Mbd3/NuRD interactors in mouse epiblast stem cells: Mbd3-3xFLAG pull-down versus untagged control

Mouse epiblast stem cells represent the primed pluripotent state. Here, two independently derived lines carried a 3xFLAG tag on endogenous Mbd3, a core subunit of the NuRD chromatin remodelling and deacetylase complex. Nuclear extracts from these tagged lines and from untagged cells were purified on anti-FLAG beads, so proteins enriched over the untagged control are candidate NuRD components or partners.

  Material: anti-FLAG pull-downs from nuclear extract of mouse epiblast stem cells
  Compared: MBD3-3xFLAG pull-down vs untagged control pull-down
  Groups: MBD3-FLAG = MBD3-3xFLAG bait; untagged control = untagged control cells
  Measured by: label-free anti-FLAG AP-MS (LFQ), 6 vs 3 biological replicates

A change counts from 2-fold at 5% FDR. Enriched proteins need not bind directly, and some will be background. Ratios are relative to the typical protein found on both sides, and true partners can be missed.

Of 278 proteins tested, 58 were enriched.

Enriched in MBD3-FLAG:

| Gene name | Name | Fold change | Consistent replicates | q |
| --- | --- | --- | --- | --- |
| Gatad2a | GATA zinc finger domain containing 2A | 1700-fold | 6/6 | 4e-10 |
| Mta1 | Metastasis associated 1 | 510-fold | 6/6 | 2e-08 |
| Hdac1 | Histone deacetylase 1 | 490-fold | 6/6 | 1e-07 |
| Sall4 | Sal-like protein 4 | 160-fold | 6/6 | 6e-08 |
| Znf687 | Zinc finger protein 687 | 44-fold | 6/6 | 2e-06 |
| Znf219 | Zinc finger protein 219 | 28-fold | 6/6 | 9e-07 |
| Nacc1 | Nucleus accumbens-associated protein 1 | 7.2-fold | 6/6 | 0.004 |
| Cbx3 | Chromobox protein homolog 3 | 4.3-fold | 6/6 | 8e-06 |
| Kpna2 | Importin subunit alpha-1 | 3.9-fold | 6/6 | 0.0002 |
| Wiz | Protein Wiz | 3.6-fold | 6/6 | 0.001 |
| Npm1 | Nucleophosmin | 2.9-fold | 6/6 | 0.02 |
| H4c1 | Histone H4 | 2.8-fold | 6/6 | 0.002 |
| Ehmt2 | Histone-lysine N-methyltransferase EHMT2 | 2.7-fold | 6/6 | 0.002 |
| Zdbf2 | DBF4-type zinc finger-containing protein 2 homolog | 2-fold | 6/6 | 0.008 |

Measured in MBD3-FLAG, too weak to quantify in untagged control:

| Gene | Description | Replicates detected |
| --- | --- | --- |
| Mta2 | Metastasis-associated protein MTA2 | 6/6 |
| Gatad2b | Transcriptional repressor p66-beta | 6/6 |
| Chd4 | Chromodomain-helicase-DNA-binding protein 4 | 6/6 |
| Mbd3 | Methyl-CpG-binding domain protein 3 | 6/6 |
| Cdk2ap1 | Cyclin dependent kinase 2 associated protein 1 | 6/6 |
| Mta3 | Metastasis-associated protein MTA3 | 6/6 |
| Rbbp7 | Histone-binding protein RBBP7 | 6/6 |
| Rbbp4 | Histone-binding protein RBBP4 | 6/6 |
| Znf532 | Zinc finger protein 532 | 6/6 |
| Zmynd8 | Zinc finger, MYND-type containing 8 | 6/6 |
| Wdr5 | WD repeat-containing protein 5 | 6/6 |
| Sall1 | Sal-like protein 1 | 6/6 |
| Znf592 | Zinc finger protein 592 | 6/6 |
| Zfp512b | Zinc finger protein 512B | 6/6 |
| Znf296 | Zinc finger protein 296 | 6/6 |
| Hdac2 | Histone deacetylase 2 | 6/6 |
| Sall2 | Sal-like protein 2 | 6/6 |
| Chd3 | Chromodomain helicase DNA binding protein 3 | 6/6 |
| Kpna4 | Importin subunit alpha-3 | 6/6 |
| Vrtn | Vertnin | 6/6 |
| Znf423 | Zinc finger protein 423 | 6/6 |
| Znf462 | Zinc finger protein 462 | 6/6 |
| Chd5 | Chromodomain-helicase-DNA-binding protein 5 | 6/6 |
| Kpna3 | Importin subunit alpha-4 | 6/6 |
| H2ac25/Hist1h2af/H2ac15/… | Histone H2A type 3 | 6/6 |
| Rps29 | Small ribosomal subunit protein uS14 | 6/6 |
| Bbx | HMG box transcription factor BBX | 6/6 |
| Zfp532 |  | 6/6 |
| Nono | Non-POU domain-containing octamer-binding protein | 5/6 |
| Hnrnpa2b1 | Heterogeneous nuclear ribonucleoproteins A2/B1 | 6/6 |
| Crip2 | Cysteine-rich protein 2 | 6/6 |
| Rps17 | Small ribosomal subunit protein eS17 | 6/6 |
| Calu | Calumenin | 6/6 |
| Aldoa | Fructose-bisphosphate aldolase A | 5/6 |
| Stmn2 | Stathmin-2 | 5/6 |
| Hspe1 | 10 kDa heat shock protein, mitochondrial | 5/6 |
| Plk1 | Serine/threonine-protein kinase PLK1 | 5/6 |
| Fip1l1 | Pre-mRNA 3'-end-processing factor FIP1 | 6/6 |
| Bend3 | BEN domain-containing protein 3 | 6/6 |
| Top1 | DNA topoisomerase 1 | 5/6 |
| Sub1 | Activated RNA polymerase II transcriptional coactivator p15 | 5/6 |
| Ddx3x/D1Pas1/Ddx3y | ATP-dependent RNA helicase DDX3X | 5/6 |
| Tubb4b/Tubb4a | Tubulin beta-4B chain | 5/6 |
| Tpi1 | Triosephosphate isomerase | 5/6 |

Core NuRD subunits dominate: Mbd3, Mta1–3, Gatad2a/b, Chd4, Hdac1 and Rbbp4/7, several of them detected only in the tagged pull-downs. They are joined by known partners such as Sall1/Sall4, Cdk2ap1, Wdr5, Zmynd8 and the zinc finger proteins Znf532, Znf592, Znf687 and Znf219. The six tagged replicates are three repeat pull-downs from one nuclear extract of each of two separately derived cell lines. Enrichment reflects co-purification with Mbd3 rather than cellular abundance.